DnaJ homolog subfamily A member 1 (DNAJA1), Macaca mulatta [F7C2X2]

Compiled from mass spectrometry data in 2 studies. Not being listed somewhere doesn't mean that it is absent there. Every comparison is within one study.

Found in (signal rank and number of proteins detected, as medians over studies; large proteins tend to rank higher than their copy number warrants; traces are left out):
- hypothalamus	rank 970 of 6100 (1 study)
- supramarginal gyrus	rank 1300 of 6200 (1 study)
- thymus	rank 1400 of 6800 (1 study)
- hippocampus	rank 1400 of 5800 (1 study)
- superior temporal gyrus	rank 1600 of 6000 (1 study)
- cecum	rank 1700 of 6500 (1 study)
- liver	rank 1500 of 4900 (1 study)
- adrenal gland	rank 1900 of 7100 (1 study)
- ileocecum	rank 1700 of 5300 (1 study)
- primary visual cortex	rank 830 of 1200 (1 study)
- pituitary gland	rank 2100 of 7200 (1 study)
- stomach	rank 2000 of 6600 (1 study)
- frontal pole	rank 2000 of 6000 (1 study)
- ovary	rank 1700 of 4400 (1 study)
- lung	rank 2200 of 6200 (1 study)
- duodenum	rank 2200 of 5900 (1 study)
- pancreas	rank 2100 of 5300 (1 study)
- fallopian tube	rank 2300 of 6400 (1 study)
- aortic arch	rank 2100 of 4800 (1 study)
- thyroid gland	rank 2200 of 5000 (1 study)
- spleen	rank 2500 of 6400 (1 study)
- kidney	rank 2600 of 5900 (1 study)
- femoral vein	rank 2000 of 3300 (1 study)
- carotid artery	rank 2500 of 4500 (1 study)
- skin of back	rank 2700 of 5300 (1 study)
- facial skin	rank 2300 of 3400 (1 study)
- uterus	rank 2800 of 4800 (1 study)